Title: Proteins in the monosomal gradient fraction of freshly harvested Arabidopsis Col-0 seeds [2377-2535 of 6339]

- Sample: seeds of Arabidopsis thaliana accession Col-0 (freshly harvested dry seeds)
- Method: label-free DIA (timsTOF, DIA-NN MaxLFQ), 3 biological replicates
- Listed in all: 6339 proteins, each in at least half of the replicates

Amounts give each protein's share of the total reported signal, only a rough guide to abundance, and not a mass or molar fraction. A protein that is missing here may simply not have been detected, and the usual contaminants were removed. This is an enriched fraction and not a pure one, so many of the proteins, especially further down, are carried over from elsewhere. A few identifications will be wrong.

- BSK1 (Serine/threonine-protein kinase BSK1); 23 ppm, annotated in: cell membrane
- AKR2A (Ankyrin repeat domain-containing protein 2A); 23 ppm, annotated in: cytoplasm and nucleus
- SEC10a/SEC10b (Exocyst complex component SEC10a); 23 ppm, annotated in: cytoplasm and cytosol
- At1g42480 (TLR4 regulator/MIR-interacting MSAP protein); 23 ppm
- At3g05070 (At3g05070); 23 ppm
- At2g40280 (Probable methyltransferase PMT23); 23 ppm, annotated in: Golgi
- PDX13 (Pyridoxal 5'-phosphate synthase subunit PDX1.3); 23 ppm, annotated in: cytoplasm and cell membrane
- At5g58090 (Glucan endo-1,3-beta-glucosidase 6); 23 ppm, annotated in: cell membrane
- CSN2 (COP9 signalosome complex subunit 2); 23 ppm, annotated in: cytoplasm and nucleus
- PIMT1 (Protein-L-isoaspartate O-methyltransferase 1); 23 ppm, annotated in: cytoplasm
- RBL2 (RHOMBOID-like protein 2); 23 ppm, annotated in: Golgi
- F2N1.39-01 (Chitinase domain-containing protein 1); 23 ppm
- LCV2 (Protein LIKE COV 2); 23 ppm, annotated in: membrane
- NFD5 (Small ribosomal subunit protein mS77 (rPPR2)); 23 ppm, annotated in: mitochondrion
- PPME1 (Pectinesterase PPME1); 23 ppm, found in 2 of 3, annotated in: endoplasmic reticulum and Golgi
- At1g18700 (DNAJ heat shock N-terminal domain-containing protein); 23 ppm
- At2g43770 (At2g43770); 23 ppm
- AAO2 (Indole-3-acetaldehyde oxidase); 23 ppm, annotated in: cytoplasm
- GLX2-2 (Hydroxyacylglutathione hydrolase cytoplasmic); 23 ppm, annotated in: cytoplasm
- CLPC2 (Chaperone protein ClpC2, chloroplastic); 23 ppm, annotated in: plastid and chloroplast
- CPSF160 (Cleavage and polyadenylation specificity factor subunit 1); 23 ppm, annotated in: nucleus
- REIL2 (Cytoplasmic 60S subunit biogenesis factor REI1 homolog 2); 23 ppm, annotated in: cytoplasm
- TS1 (Threonine synthase 1, chloroplastic); 23 ppm, annotated in: plastid and chloroplast
- BPL1 (Putative RRM-containing protein); 23 ppm
- SDH2-2/SDH2-1 (Succinate dehydrogenase [ubiquinone] iron-sulfur subunit 2, mitochondrial); 23 ppm, found in 2 of 3, annotated in: mitochondrion
- FCLY (Farnesylcysteine lyase); 23 ppm, annotated in: lysosome
- PUX4 (Plant UBX domain-containing protein 4); 23 ppm
- PPD1 (PsbP domain-containing protein 1, chloroplastic); 23 ppm, annotated in: plastid and chloroplast
- HSP70-14 (Heat shock 70 kDa protein 14); 23 ppm, annotated in: cytoplasm and nucleus
- At4g34215 (Probable carbohydrate esterase At4g34215); 23 ppm
- UBP13 (Ubiquitin C-terminal hydrolase 13); 23 ppm
- WHY3 (Single-stranded DNA-binding protein WHY3, chloroplastic); 23 ppm, annotated in: plastid and chloroplast
- PDIL2-2 (Protein disulfide-isomerase like 2-2); 23 ppm, annotated in: endoplasmic reticulum
- LTA3 (Dihydrolipoyllysine-residue acetyltransferase component 1 of pyruvate dehydrogenase complex, mitochondrial); 23 ppm, annotated in: mitochondrion
- PEPR1 (Leucine-rich repeat receptor-like protein kinase PEPR1); 23 ppm, annotated in: cell membrane
- UXT3 (UDP-xylose transporter 3); 23 ppm, annotated in: Golgi
- COPT5 (Copper transporter 5); 23 ppm, annotated in: membrane
- IMPA1 (Importin subunit alpha-1); 23 ppm, annotated in: nucleus
- At1g03210 (Phenazine biosynthesis PhzC/PhzF protein); 23 ppm
- At1g55160 (WAS/WASL-interacting family protein); 23 ppm
- FREE1 (Protein FREE1); 23 ppm, annotated in: cytoplasm and prevacuolar compartment membrane
- petC (Cytochrome b6-f complex iron-sulfur subunit, chloroplastic); 23 ppm, annotated in: plastid and chloroplast
- UGT80A2 (Sterol 3-beta-glucosyltransferase UGT80A2); 23 ppm
- PCAP1 (Plasma membrane-associated cation-binding protein 1); 23 ppm, annotated in: cell membrane and cytoplasm
- SHM1 (Serine hydroxymethyltransferase 1, mitochondrial); 23 ppm, annotated in: mitochondrion and cytoplasm
- PEX14 (Peroxisomal membrane protein PEX14); 23 ppm, annotated in: peroxisome
- GRXS15 (Monothiol glutaredoxin-S15, mitochondrial); 23 ppm, annotated in: mitochondrion
- EIF4B3 (Eukaryotic translation initiation factor 4B3); 23 ppm, annotated in: nucleus
- At1g56660 (F25P12.91 protein); 23 ppm, found in 2 of 3
- KTI5 (Kunitz trypsin inhibitor 5); 23 ppm, annotated in: endoplasmic reticulum
- RGGA (RGG repeats nuclear RNA binding protein A); 23 ppm, annotated in: cytoplasm and perinuclear region
- At1g04420 (NAD(P)-linked oxidoreductase superfamily protein); 23 ppm
- OST1A (Dolichyl-diphosphooligosaccharide--protein glycosyltransferase subunit 1A); 23 ppm, annotated in: endoplasmic reticulum
- BIG3 (Brefeldin A-inhibited guanine nucleotide-exchange protein 3); 23 ppm, annotated in: cytoplasm and cytosol
- CBSDUF3 (DUF21 domain-containing protein At2g14520); 23 ppm, annotated in: membrane
- At4g31570 (Nucleoporin); 23 ppm
- ACO2 (Aconitate hydratase 2, mitochondrial); 23 ppm, annotated in: mitochondrion
- At1g25375 (Metallo-hydrolase/oxidoreductase superfamily protein); 23 ppm
- MTV1 (Protein MODIFIED TRANSPORT TO THE VACUOLE 1); 23 ppm, annotated in: Golgi and cytoplasmic vesicle
- MAGL1 (Alpha/beta-Hydrolases superfamily protein); 23 ppm
- EIF4G (Eukaryotic translation initiation factor 4G); 23 ppm
- LPCAT2 (Lysophospholipid acyltransferase 2); 23 ppm, annotated in: endoplasmic reticulum
- CGLD11 (Expressed protein); 23 ppm
- SRP-54C (Signal recognition particle subunit SRP54 3); 23 ppm, annotated in: cytoplasm and endoplasmic reticulum
- CSP41B (Chloroplast stem-loop binding protein of 41 kDa b, chloroplastic); 23 ppm, annotated in: plastid and chloroplast
- LTPG21 (Non-specific lipid transfer protein GPI-anchored 21); 23 ppm, annotated in: cell membrane
- At2g26680 (Expressed protein); 23 ppm
- RWA3 (Protein REDUCED WALL ACETYLATION 3); 23 ppm, annotated in: Golgi
- ROG2 (Trafficking protein particle complex subunit-like protein); 23 ppm
- JMJ21 (Lysine-specific demethylase JMJ21); 23 ppm, annotated in: nucleus
- TRAPPC6 (Transport protein particle (TRAPP) component); 23 ppm
- BLP3 (AT3g56130/F18O21_90); 23 ppm
- C7A10.830 (Alpha/beta-Hydrolases superfamily protein); 23 ppm
- MMG4.12 (Eukaryotic aspartyl protease family protein); 23 ppm
- ENH1 (Rubredoxin family protein); 23 ppm
- DREB2D (Dehydration-responsive element-binding protein 2D); 23 ppm, annotated in: nucleus
- At3g03610 (ELMO/CED-12 family protein); 23 ppm
- F4P12_260 (Tetratricopeptide repeat (TPR)-like superfamily protein); 23 ppm
- SRC2 (Protein SRC2 homolog); 23 ppm, annotated in: endoplasmic reticulum and protein storage vacuole membrane
- PAP9 (Probable plastid-lipid-associated protein 9, chloroplastic); 23 ppm, annotated in: plastid and chloroplast
- grpE; 23 ppm
- WHY1 (Single-stranded DNA-binding protein WHY1, chloroplastic); 23 ppm, annotated in: plastid and chloroplast
- At1g54220 (Dihydrolipoyllysine-residue acetyltransferase component 3 of pyruvate dehydrogenase complex, mitochondrial); 23 ppm, annotated in: mitochondrion
- TIC40 (Protein TIC 40, chloroplastic); 22 ppm, annotated in: plastid and chloroplast
- EXO (Protein EXORDIUM); 22 ppm, annotated in: secreted and extracellular space
- ALA3 (Phospholipid-transporting ATPase 3); 22 ppm, annotated in: Golgi and endoplasmic reticulum
- At4g27720 (Molybdate-anion transporter); 22 ppm, found in 2 of 3
- At5g12940 (Leucine-rich repeat (LRR) family protein); 22 ppm
- psbC (Photosystem II CP43 reaction center protein); 22 ppm, annotated in: plastid and chloroplast
- At3g58600 (Adaptin ear-binding coat-associated protein 1 NECAP-1); 22 ppm
- HISN1B (ATP phosphoribosyltransferase 2, chloroplastic); 22 ppm, annotated in: plastid and chloroplast
- FQR1 (NAD(P)H dehydrogenase (quinone) FQR1); 22 ppm, annotated in: cell membrane
- F3H (Naringenin,2-oxoglutarate 3-dioxygenase); 22 ppm
- UGE5 (UDP-glucose 4-epimerase 5); 22 ppm
- NIP1-2 (Aquaporin NIP1-2); 22 ppm, annotated in: membrane
- STT3A (Dolichyl-diphosphooligosaccharide--protein glycosyltransferase subunit STT3A); 22 ppm, annotated in: endoplasmic reticulum
- GRF6 (14-3-3-like protein G-BOX factor 14 lambda); 22 ppm, annotated in: nucleus and cell membrane
- At5g01750 (Protein LURP-one-related 15); 22 ppm
- At2g37690 (phosphoribosylaminoimidazole carboxylase); 22 ppm
- At1g31830 (Probable polyamine transporter At1g31830); 22 ppm, annotated in: cell membrane
- ND2 (NADH-ubiquinone oxidoreductase chain 2); 22 ppm, annotated in: mitochondrion
- At5g10070 (18S rRNA aminocarboxypropyltransferase); 22 ppm
- P2 (NADP-dependent alkenal double bond reductase P2); 22 ppm
- ALB4 (ALBINO3-like protein 1, chloroplastic); 22 ppm, annotated in: plastid and chloroplast
- PSAE2 (Photosystem I reaction center subunit IV B, chloroplastic); 22 ppm, found in 2 of 3, annotated in: plastid and chloroplast
- CYP21-1 (Peptidyl-prolyl cis-trans isomerase CYP21-1); 22 ppm, annotated in: endoplasmic reticulum
- At5g27970 (ARM repeat superfamily protein); 22 ppm
- EXA1 (Protein ESSENTIAL FOR POTEXVIRUS ACCUMULATION 1); 22 ppm, annotated in: cytoplasm and cytosol
- NODGS (Nodulin/glutamine synthase-like protein); 22 ppm
- At5g03810/At5g03820 (GDSL esterase/lipase At5g03810); 22 ppm, annotated in: secreted
- KDSA2 (2-dehydro-3-deoxyphosphooctonate aldolase 2); 22 ppm, annotated in: cytoplasm
- VCL1 (Protein VACUOLELESS1); 22 ppm, annotated in: vacuole and prevacuolar compartment membrane
- NOL (Chlorophyll(ide) b reductase NOL, chloroplastic); 22 ppm, annotated in: plastid and chloroplast
- VPS2.1 (Vacuolar protein sorting-associated protein 2 homolog 1); 22 ppm, annotated in: endosome
- At3g13560 (Glucan endo-1,3-beta-glucosidase 4); 22 ppm, annotated in: cell membrane
- GSNAP (Gamma-soluble NSF attachment protein); 22 ppm, annotated in: membrane
- ALT3 (Acyl-acyl carrier protein thioesterase ATL3, chloroplastic); 22 ppm, annotated in: plastid and chloroplast
- At5g20940 (beta-glucosidase); 22 ppm
- UCR1-1/UCR1-2 (Cytochrome b-c1 complex subunit Rieske-1, mitochondrial); 22 ppm, annotated in: mitochondrion
- SDF2 (Stromal cell-derived factor 2-like protein); 22 ppm, annotated in: endoplasmic reticulum
- At3g26950 (At3g26950); 22 ppm
- SEC23B (Protein transport protein SEC23 B); 22 ppm, annotated in: cytoplasmic vesicle and copii-coated vesicle membrane
- At1g77670 (At1g77670); 22 ppm
- SNX2A (Sorting nexin 2A); 22 ppm, annotated in: cytoplasm and endosome membrane
- CUL3A (Cullin-3A); 22 ppm
- PER31 (Peroxidase 31); 22 ppm, annotated in: secreted
- At3g15360 (Thioredoxin M4, chloroplastic); 22 ppm, annotated in: plastid and chloroplast
- At5g25770 (Alpha/beta-Hydrolases superfamily protein); 22 ppm
- At4g27700 (Rhodanese-like domain-containing protein 14, chloroplastic); 22 ppm, annotated in: plastid and chloroplast
- At2g33220 (NADH dehydrogenase [ubiquinone] 1 alpha subcomplex subunit 13-B); 22 ppm, annotated in: mitochondrion
- ACR12 (ACT domain-containing protein ACR12); 22 ppm, annotated in: plastid and chloroplast
- At1g22280 (Probable protein phosphatase 2C 9); 22 ppm, annotated in: nucleus
- CAR6 (Protein C2-DOMAIN ABA-RELATED 6); 22 ppm, annotated in: cell membrane and nucleus
- At3g27325 (GPI inositol-deacylase); 22 ppm
- PIMT2 (Protein-L-isoaspartate O-methyltransferase 2); 22 ppm, annotated in: nucleus
- At5g16400 (Thioredoxin F2, chloroplastic); 22 ppm, annotated in: plastid and chloroplast
- CML27 (Probable calcium-binding protein CML27); 22 ppm
- LSM2 (Sm-like protein LSM2); 22 ppm, annotated in: cytoplasm and nucleus
- PXM16 (Insulin-degrading enzyme-like 1, peroxisomal); 22 ppm, annotated in: peroxisome
- PAWH1 (Tryptophan RNA-binding attenuator protein-like protein); 22 ppm
- F6D8.36 (At1g52420); 22 ppm
- RPS26C (Small ribosomal subunit protein eS26x); 22 ppm
- At4g38370 (Phosphoglycerate mutase family protein); 22 ppm
- CDI (Protein CDI); 22 ppm, annotated in: cytoplasm and cytosol
- OSCA4.1 (Hyperosmolality-gated Ca2+ permeable channel 4.1); 22 ppm, annotated in: membrane
- PPL1 (PsbP-like protein 1, chloroplastic); 22 ppm, annotated in: plastid and chloroplast
- UPL3 (E3 ubiquitin-protein ligase UPL3); 22 ppm
- At5g24490 (30S ribosomal protein); 22 ppm
- At2g05830 (Methylthioribose-1-phosphate isomerase); 22 ppm, annotated in: cytoplasm and nucleus
- At1g48090 (Calcium-dependent lipid-binding family protein); 22 ppm
- PLC2 (Phosphoinositide phospholipase C 2); 22 ppm, annotated in: cell membrane
- NMT1 (Glycylpeptide N-tetradecanoyltransferase 1); 22 ppm, annotated in: cytoplasm
- UGT84A2 (UDP-glycosyltransferase 84A2); 22 ppm
- atpE (ATP synthase epsilon chain, chloroplastic); 22 ppm, annotated in: plastid and chloroplast
- At1g30470 (SIT4 phosphatase-associated family protein); 22 ppm
- DTC (Mitochondrial dicarboxylate/tricarboxylate transporter DTC); 22 ppm, annotated in: mitochondrion
- TPR1/TPL (Topless-related protein 1); 22 ppm, annotated in: nucleus
- UBP5 (Ubiquitin carboxyl-terminal hydrolase 5); 22 ppm
- PRP19A (Pre-mRNA-processing factor 19 homolog 1); 21 ppm, annotated in: nucleus